Title: CTHT_0068300 (Ribosomal protein bL31m N-terminal domain-containing protein), Chaetomium thermophilum

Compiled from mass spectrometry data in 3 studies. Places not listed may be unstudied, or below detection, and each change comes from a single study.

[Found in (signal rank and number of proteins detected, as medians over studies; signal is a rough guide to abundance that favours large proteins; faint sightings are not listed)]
  cultured cells	no. 2100 of 5000 (1 study)
  mycelium	no. 2100 of 3700 (1 study)

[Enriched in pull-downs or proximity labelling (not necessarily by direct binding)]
  SND3-TwinStrep/CCDC47-FLAG pull-down vs wild-type control pull-down, both in the ribosome-pellet fraction, in ribosome-pellet fraction of anti-FLAG pull-downs from Chaetomium thermophilum membranes: quantified only in SND3/CCDC47 pellet (n=4)